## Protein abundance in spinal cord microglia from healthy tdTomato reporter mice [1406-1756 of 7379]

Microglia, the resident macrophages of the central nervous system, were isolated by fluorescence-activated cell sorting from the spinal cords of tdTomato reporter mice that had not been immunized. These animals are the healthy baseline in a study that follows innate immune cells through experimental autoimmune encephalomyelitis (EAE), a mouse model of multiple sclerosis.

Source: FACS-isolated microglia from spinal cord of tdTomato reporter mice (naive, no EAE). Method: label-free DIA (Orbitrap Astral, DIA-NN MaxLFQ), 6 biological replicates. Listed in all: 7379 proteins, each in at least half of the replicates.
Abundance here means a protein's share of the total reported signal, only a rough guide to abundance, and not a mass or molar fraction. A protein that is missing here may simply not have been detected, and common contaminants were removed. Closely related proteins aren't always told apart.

| gene name | protein id | amount (ppm) |
| --- | --- | --- |
| Sirt2 | Q8VDQ8 | 67 |
| Skap2 | Q3UND0 | 67 |
| Prpf3 | Q922U1 | 67 |
| Ifi205a | Q8CGE8 | 67 |
| Lpin1 | Q91ZP3 | 67 |
| H2ac21 | Q64522 | 66 |
| Me2 | Q99KE1 | 66 |
| Qki | Q9QYS9 | 66 |
| Tomm40 | Q9QYA2 | 66 |
| Mcmbp | Q8R3C0 | 66 |
| Lamtor4 | Q8CF66 | 66 |
| Thumpd2 | Q9CZB3 | 66 |
| Camk1 | Q91YS8 | 66 |
| Tpm1 | P58771 | 66 |
| Rsl1d1 | Q8BVY0 | 66 |
| Pon2 | Q62086 | 66 |
| Gusb | P12265 | 66 |
| Gmppb | Q8BTZ7 | 66 |
| Tbc1d15 | Q9CXF4 | 66 |
| Cab39 | Q06138 | 66 |
| Lpcat1 | Q3TFD2 | 66 |
| Eif3j1 | Q3UGC7 | 66 |
| Aldh18a1 | Q9Z110 | 66 |
| Dusp3 | Q9D7X3 | 66 |
| RtcA | Q9D7H3 | 65 |
| Myo1c | Q9WTI7 | 65 |
| Rps21 | Q9CQR2 | 65 |
| Myo5a | Q99104 | 65 |
| Opa1 | P58281 | 65 |
| Itgav | P43406 | 65 |
| Crlf3 | Q9Z2L7 | 65 |
| Cpsf3 | Q9QXK7 | 65 |
| Gps1 | Q99LD4 | 65 |
| Exosc9 | Q9JHI7 | 65 |
| Acsf3 | Q3URE1 | 65 |
| Clasp2 | Q8BRT1 | 65 |
| Dpm1 | O70152 | 65 |
| Atp6v1h | Q8BVE3 | 65 |
| Ppp5c | Q60676 | 65 |
| Psat1 | Q99K85 | 65 |
| Ly86 | O88188 | 64 |
| Sympk | Q80X82 | 64 |
| Fbxo22 | Q78JE5 | 64 |
| Gars1 | Q9CZD3 | 64 |
| Vti1b | O88384 | 64 |
| Pds5a | Q6A026 | 64 |
| Dnm3 | Q8BZ98 | 64 |
| Hnmt | Q91VF2 | 64 |
| Serpind1 | P49182 | 64 |
| Glg1 | Q61543 | 64 |
| Cox5a | P12787 | 64 |
| Adprh | P54923 | 64 |
| Txndc17 | Q9CQM5 | 64 |
| Dctn1 | O08788 | 64 |
| Crat | P47934 | 63 |
| Rtn1 | Q8K0T0 | 63 |
| Smarca2 | Q6DIC0 | 63 |
| Sccpdh | Q8R127 | 63 |
| Stk10 | O55098 | 63 |
| Fabp5 | Q05816 | 63 |
| Nmi | O35309 | 63 |
| Sugt1 | Q9CX34 | 63 |
| Myadm | O35682 | 63 |
| Tiprl | Q8BH58 | 63 |
| Fkbp2 | P45878 | 63 |
| Apool | Q78IK4 | 63 |
| Ints4 | Q8CIM8 | 63 |
| Arhgef6 | Q8K4I3 | 63 |
| Btk | P35991 | 63 |
| Xrcc1 | Q60596 | 63 |
| Rps6ka4 | Q9Z2B9 | 63 |
| Plgrkt | Q9D3P8 | 63 |
| Vps16 | Q920Q4 | 63 |
| Tpt1 | P63028 | 63 |
| Gart | Q64737 | 63 |
| Ap3m1 | Q9JKC8 | 63 |
| Ferry3 | Q91YN0 | 62 |
| Ptpre | P49446 | 62 |
| Sp110 | Q8BVK9 | 62 |
| Osgep | Q8BWU5 | 62 |
| Git2 | Q9JLQ2 | 62 |
| Faf2 | Q3TDN2 | 62 |
| Chd8 | Q09XV5 | 62 |
| Rab27a | Q9ERI2 | 62 |
| Ubr5 | Q80TP3 | 62 |
| Etfb | Q9DCW4 | 62 |
| Lsm3 | P62311 | 62 |
| Vps26b | Q8C0E2 | 62 |
| Odr4 | Q4PJX1 | 62 |
| Washc5 | Q8C2E7 | 62 |
| Fkbp8 | O35465 | 62 |
| Letmd1 | Q924L1 | 62 |
| Tap1 | P21958 | 62 |
| Mtnd4 | P03911 | 62 |
| Aldoc | P05063 | 61 |
| Ipo5 | Q8BKC5 | 61 |
| Creg1 | O88668 | 61 |
| Xrcc6 | P23475 | 61 |
| Engase | Q8BX80 | 61 |
| Mfsd10 | Q9D2V8 | 61 |
| Ppp3ca | P63328 | 61 |
| Agk | Q9ESW4 | 61 |
| Eif3g | Q9Z1D1 | 61 |
| Atg4b | Q8BGE6 | 61 |
| Pla2g15 | Q8VEB4 | 61 |
| Nme3 | Q9WV85 | 61 |
| Tpd52 | Q62393 | 61 |
| Arhgef2 | Q60875 | 61 |
| Isg15 | Q64339 | 60 |
| Igtp | Q9DCE9 | 60 |
| Eif4a2 | P10630 | 60 |
| Man2c1 | Q91W89 | 60 |
| Pfkp | Q9WUA3 | 60 |
| Cdc73 | Q8JZM7 | 60 |
| Ilvbl | Q8BU33 | 60 |
| Sfxn1 | Q99JR1 | 60 |
| Phpt1 | Q9DAK9 | 60 |
| Fyb1 | O35601 | 60 |
| Acot13 | Q9CQR4 | 60 |
| Commd7 | Q8BG94 | 60 |
| Eef1akmt1 | Q9CY45 | 60 |
| Supt6h | Q62383 | 60 |
| Lman2l | P59481 | 60 |
| Eif4g1 | Q6NZJ6 | 60 |
| Vps11 | Q91W86 | 59 |
| Gpaa1 | Q9WTK3 | 59 |
| Ophn1 | Q99J31 | 59 |
| B2m | P01887 | 59 |
| Inpp5k | Q8C5L6 | 59 |
| Myo18a | Q9JMH9 | 59 |
| Cstf1 | Q99LC2 | 59 |
| Atp6v0a1 | Q9Z1G4 | 59 |
| Vasp | P70460 | 59 |
| Rheb | Q921J2 | 59 |
| Rabgap1 | A2AWA9 | 59 |
| Gbp7 | Q91Z40 | 58 |
| Farsa | Q8C0C7 | 58 |
| Sdf4 | Q61112 | 58 |
| Commd2 | Q8BXC6 | 58 |
| Naa15 | Q80UM3 | 58 |
| Alb | P07724 | 58 |
| Tagln2 | Q9WVA4 | 58 |
| Rcn2 | Q8BP92 | 58 |
| Acsl5 | Q8JZR0 | 58 |
| Atp2b1 | G5E829 | 58 |
| Trnt1 | Q8K1J6 | 58 |
| Zfp62 | Q8C827 | 58 |
| Msh6 | P54276 | 58 |
| Nae1 | Q8VBW6 | 58 |
| Nudt16l1 | Q8VHN8 | 58 |
| Stx1b | P61264 | 58 |
| Mrpl44 | Q9CY73 | 58 |
| Cog8 | Q9JJA2 | 58 |
| Pgrmc2 | Q80UU9 | 58 |
| Uba7 | Q9DBK7 | 57 |
| Eef2k | O08796 | 57 |
| Cmtr1 | Q9DBC3 | 57 |
| Foxred1 | Q3TQB2 | 57 |
| Ncln | Q8VCM8 | 57 |
| Vps35l | Q8BWQ6 | 57 |
| Mrc1 | Q61830 | 57 |
| Scaf4 | Q7TSH6 | 57 |
| Cul2 | Q9D4H8 | 57 |
| Grk2 | Q99MK8 | 57 |
| Rpl29 | P47915 | 57 |
| Gpm6a | P35802 | 57 |
| Acad8 | Q9D7B6 | 57 |
| Gcn1 | E9PVA8 | 57 |
| Irgm1 | Q60766 | 57 |
| Map2k6 | P70236 | 57 |
| Map7d1 | A2AJI0 | 57 |
| Ube2l3 | P68037 | 57 |
| Arid1a | A2BH40 | 57 |
| Usp8 | Q80U87 | 57 |
| Eif1ax | Q8BMJ3 | 57 |
| Csnk1a1 | Q8BK63 | 57 |
| Pacs1 | Q8K212 | 57 |
| Ints1 | Q6P4S8 | 57 |
| Cnpy2 | Q9QXT0 | 57 |
| Cherp | Q8CGZ0 | 56 |
| Isyna1 | Q9JHU9 | 56 |
| Eif3f | Q9DCH4 | 56 |
| Inppl1 | Q6P549 | 56 |
| Rassf2 | Q8BMS9 | 56 |
| Tle3 | Q08122 | 56 |
| Trappc12 | Q8K2L8 | 56 |
| Hmgcl | P38060 | 56 |
| Sbno1 | Q689Z5 | 56 |
| Fau | P62862 | 56 |
| Bdh1 | Q80XN0 | 56 |
| Prpf38a | Q4FK66 | 56 |
| Cnpy3 | Q9DAU1 | 56 |
| Copg2 | Q9QXK3 | 56 |
| Tmed4 | Q8R1V4 | 56 |
| Psmd8 | Q9CX56 | 56 |
| Trip12 | G5E870 | 56 |
| Eloc | P83940 | 56 |
| Cbln2 | Q8BGU2 | 56 |
| Ppp2cb | P62715 | 56 |
| Ranbp3 | Q9CT10 | 55 |
| Sod1 | P08228 | 55 |
| Pdia5 | Q921X9 | 55 |
| Mtnd5 | P03921 | 55 |
| Ing3 | Q8VEK6 | 55 |
| Fmo5 | P97872 | 55 |
| Khsrp | Q3U0V1 | 55 |
| Sf1 | Q64213 | 55 |
| Vps33a | Q9D2N9 | 55 |
| Trim65 | Q8BFW4 | 55 |
| Eed | Q921E6 | 55 |
| Snx3 | O70492 | 55 |
| Rras | P10833 | 55 |
| Scfd1 | Q8BRF7 | 55 |
| Cdk5rap3 | Q99LM2 | 55 |
| Tmem214 | Q8BM55 | 55 |
| Dctn2 | Q99KJ8 | 55 |
| Mif | P34884 | 55 |
| Galk1 | Q9R0N0 | 55 |
| Cpsf1 | Q9EPU4 | 55 |
| Dnm1l | Q8K1M6 | 55 |
| Pcnt | P48725 | 55 |
| Acsf2 | Q8VCW8 | 55 |
| Pkn1 | P70268 | 54 |
| Fkbp15 | Q6P9Q6 | 54 |
| Nup107 | Q8BH74 | 54 |
| Pla2g4a | P47713 | 54 |
| Gstm1 | P10649 | 54 |
| Dhrs7b | Q99J47 | 54 |
| C3 | P01027 | 54 |
| Sepsecs | Q6P6M7 | 54 |
| Erp44 | Q9D1Q6 | 54 |
| Irf8 | P23611 | 54 |
| Ada | P03958 | 54 |
| Cers2 | Q924Z4 | 54 |
| Rpl32 | P62911 | 54 |
| Ap3d1 | O54774 | 54 |
| Pik3cg | Q9JHG7 | 54 |
| Ap1s2 | Q9DB50 | 54 |
| Anapc2 | Q8BZQ7 | 54 |
| Gimap1 | P70224 | 54 |
| Eif2b1 | Q99LC8 | 54 |
| Cd37 | Q61470 | 54 |
| Mvp | Q9EQK5 | 54 |
| Wdr81 | Q5ND34 | 54 |
| Hp | Q61646 | 54 |
| Cbx5 | Q61686 | 54 |
| Pdk1 | Q8BFP9 | 53 |
| Tbl1x | Q9QXE7 | 53 |
| Ppp1r7 | Q3UM45 | 53 |
| Arhgef1 | Q61210 | 53 |
| Ap3s1 | Q9DCR2 | 53 |
| Skic8 | Q9ERF3 | 53 |
| Ints3 | Q7TPD0 | 53 |
| Ublcp1 | Q8BGR9 | 53 |
| Rock2 | P70336 | 53 |
| Tmbim6 | Q9D2C7 | 53 |
| Pnkp | Q9JLV6 | 53 |
| Exosc7 | Q9D0M0 | 53 |
| Smc1b | Q920F6 | 53 |
| Golga4 | Q91VW5 | 52 |
| Rbpj | P31266 | 52 |
| Uba3 | Q8C878 | 52 |
| Lamtor3 | O88653 | 52 |
| Abracl | Q4KML4 | 52 |
| Itm2b | O89051 | 52 |
| Nucb1 | Q02819 | 52 |
| Cwf19l1 | Q8CI33 | 52 |
| Pcif1 | P59114 | 52 |
| Aup1 | P70295 | 52 |
| Nxf1 | Q99JX7 | 52 |
| Cul3 | Q9JLV5 | 52 |
| Ilkap | Q8R0F6 | 52 |
| Gmpr | Q9DCZ1 | 52 |
| Uck1 | P52623 | 52 |
| Trmt61a | Q80XC2 | 52 |
| Scaf8 | Q6DID3 | 52 |
| Senp3 | Q9EP97 | 52 |
| Adrm1 | Q9JKV1 | 52 |
| Smc4 | Q8CG47 | 52 |
| Isoc2a | P85094 | 52 |
| Vps52 | Q8C754 | 52 |
| Tap2 | P36371 | 52 |
| Sar1a | P36536 | 52 |
| Slc9a9 | Q8BZ00 | 51 |
| Kdm1a | Q6ZQ88 | 51 |
| Morc3 | F7BJB9 | 51 |
| Gaa | P70699 | 51 |
| Chmp4b | Q9D8B3 | 51 |
| Pml | Q60953 | 51 |
| Eif5b | Q05D44 | 51 |
| Dus3l | Q91XI1 | 51 |
| Thoc1 | Q8R3N6 | 51 |
| Atp13a1 | Q9EPE9 | 51 |
| Pip4p1 | Q3TWL2 | 51 |
| Mpc1 | P63030 | 51 |
| Bcat2 | O35855 | 51 |
| Ahctf1 | Q8CJF7 | 51 |
| Dnajc10 | Q9DC23 | 51 |
| Pmpcb | Q9CXT8 | 51 |
| Tlr3 | Q99MB1 | 51 |
| Kcnk6 | Q3TBV4 | 50 |
| Slc25a18 | Q9DB41 | 50 |
| Spr | Q64105 | 50 |
| Eif2a | Q8BJW6 | 50 |
| Vta1 | Q9CR26 | 50 |
| Nsun2 | Q1HFZ0 | 50 |
| Thoc2 | B1AZI6 | 50 |
| Rad50 | P70388 | 50 |
| Sidt2 | Q8CIF6 | 50 |
| Prp4k | Q61136 | 50 |
| Sipa1 | P46062 | 50 |
| Ppp4r3a | Q6P2K6 | 50 |
| Ago1 | Q8CJG1 | 50 |
| Cr1l | Q64735 | 50 |
| Adk | P55264 | 50 |
| Scp2 | P32020 | 50 |
| Dennd10 | Q9D8N2 | 50 |
| RO60 | O08848 | 50 |
| Xpnpep1 | Q6P1B1 | 50 |
| Cd82 | P40237 | 50 |
| Drg1 | P32233 | 50 |
| Abhd15 | Q5F2F2 | 50 |
| Mtor | Q9JLN9 | 50 |
| Nup37 | Q9CWU9 | 50 |
| Sdhc | Q9CZB0 | 50 |
| Pdcd11 | Q6NS46 | 50 |
| Ppp6r3 | Q922D4 | 49 |
| Ddx27 | Q921N6 | 49 |
| Cc2d1b | Q8BRN9 | 49 |
| Cdk11b | P24788 | 49 |
| Mef2a | Q60929 | 49 |
| Banf1 | O54962 | 49 |
| Thumpd1 | Q99J36 | 49 |
| Thoc6 | Q5U4D9 | 49 |
| Ankrd13a | Q80UP5 | 49 |
| Eif4g2 | Q62448 | 49 |
| Dnpep | Q9Z2W0 | 49 |
| Nup43 | P59235 | 49 |
| Necap2 | Q9D1J1 | 49 |
| Adpgk | Q8VDL4 | 49 |
| Pld1 | Q9Z280 | 49 |
| Gmfg | Q9ERL7 | 49 |
| Ndufa13 | Q9ERS2 | 49 |
| Slc29a3 | Q99P65 | 49 |
| Lyz2 | P08905 | 49 |
| Apobr | Q8VBT6 | 49 |
| Ndufa11 | Q9D8B4 | 49 |
| Praf2 | Q9JIG8 | 49 |
| Ash2l | Q91X20 | 49 |
| Arfgef2 | A2A5R2 | 49 |
| Znf638 | Q61464 | 49 |